== Fecal metabolites of conventionally colonized versus germ-free Swiss Webster mice (HILIC positive mode) ==

Adult male Swiss Webster mice raised germ-free in isolators were compared with conventionally colonized mice from the same experiment, and their feces were profiled by hydrophilic interaction chromatography mass spectrometry. Compounds were identified by matching retention time and mass to a library of authentic standards built to capture products of gut bacterial metabolism. Germ-free animals lack all microbial metabolism, so the comparison shows which fecal small molecules depend on a gut microbiota.

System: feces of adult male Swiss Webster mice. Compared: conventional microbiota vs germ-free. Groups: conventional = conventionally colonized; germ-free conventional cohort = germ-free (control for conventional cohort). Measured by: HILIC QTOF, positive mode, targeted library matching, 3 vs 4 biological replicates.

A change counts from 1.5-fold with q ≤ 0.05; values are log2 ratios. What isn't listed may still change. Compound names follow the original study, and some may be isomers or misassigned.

Of 82 compounds compared, 27 were higher and 21 lower in “conventional” than in “germ-free conventional cohort”.

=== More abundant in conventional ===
{"compound": "Pipecolic acid", "log2 fold change": "+7.5"}
{"compound": "Lumichrome", "log2 fold change": "+5.9"}
{"compound": "Riboflavin", "log2 fold change": "+5.2"}
{"compound": "N6-Isopentenyladenine", "log2 fold change": "+5.1"}
{"compound": "Hypoxanthine", "log2 fold change": "+4.8"}
{"compound": "Histamine", "log2 fold change": "+4.6"}
{"compound": "N-Acetylserotonin", "log2 fold change": "+4.3"}
{"compound": "Putrescine", "log2 fold change": "+4.0"}
{"compound": "Melatonin", "log2 fold change": "+3.8"}
{"compound": "Deoxycarnitine", "log2 fold change": "+3.8"}
{"compound": "Citrulline", "log2 fold change": "+3.7"}
{"compound": "Phenylethanolamine", "log2 fold change": "+3.4"}
{"compound": "MG 18:1", "log2 fold change": "+3.2"}
{"compound": "Ornithine", "log2 fold change": "+3.1"}
{"compound": "N-Methyl-aspartic acid", "log2 fold change": "+3.1"}
{"compound": "Indoleacetic acid", "log2 fold change": "+2.9"}
{"compound": "5-Hydroxyindole", "log2 fold change": "+2.6"}
{"compound": "Cadaverine", "log2 fold change": "+1.9"}
{"compound": "N-Acetylputrescine", "log2 fold change": "+1.8"}
{"compound": "Glutamic acid", "log2 fold change": "+1.4"}
{"compound": "Lysine", "log2 fold change": "+1.3"}
{"compound": "Alanine", "log2 fold change": "+1.2"}
{"compound": "Spermine", "log2 fold change": "+1.1"}
{"compound": "5-Valerolactone", "log2 fold change": "+0.9"}
{"compound": "Aspartic acid", "log2 fold change": "+0.8"}
{"compound": "1-Methylguanidine", "log2 fold change": "+0.7"}
{"compound": "Ophthalmic acid", "log2 fold change": "+0.6"}

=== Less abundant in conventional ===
{"compound": "Taurocholic acid", "log2 fold change": -7.6}
{"compound": "Trimethylamine N-oxide", "log2 fold change": -5.0}
{"compound": "Creatine", "log2 fold change": -4.7}
{"compound": "Raffinose", "log2 fold change": -4.4}
{"compound": "4-Guanidinobutanoic acid", "log2 fold change": -3.4}
{"compound": "Cytidine", "log2 fold change": -3.4}
{"compound": "Asparagine", "log2 fold change": -3.2}
{"compound": "Glycerophosphocholine", "log2 fold change": -2.8}
{"compound": "Guanosine", "log2 fold change": -2.5}
{"compound": "Acetylcarnitine", "log2 fold change": -2.5}
{"compound": "Deoxycytidine", "log2 fold change": -2.2}
{"compound": "Glucosamine", "log2 fold change": -2.0}
{"compound": "Threonine", "log2 fold change": -1.4}
{"compound": "Glutamine", "log2 fold change": -1.3}
{"compound": "Trigonelline", "log2 fold change": -1.2}
{"compound": "1-Methylnicotinamide", "log2 fold change": -1.1}
{"compound": "Hydroxyproline", "log2 fold change": -1.1}
{"compound": "5-Methoxyindole-3-acetic acid", "log2 fold change": -1.0}
{"compound": "Serine", "log2 fold change": -1.0}
{"compound": "Carnitine", "log2 fold change": -0.9}
{"compound": "N6,N6,N6-Trimethyllysine", "log2 fold change": -0.9}

Taurocholic acid is far lower in colonized feces, as expected when bacterial bile salt hydrolases deconjugate taurine-linked bile acids. The dietary oligosaccharide raffinose is also depleted, consistent with bacterial fermentation. Microbial products rise, including pipecolic acid from lysine, the polyamines putrescine and cadaverine, and riboflavin together with its breakdown product lumichrome.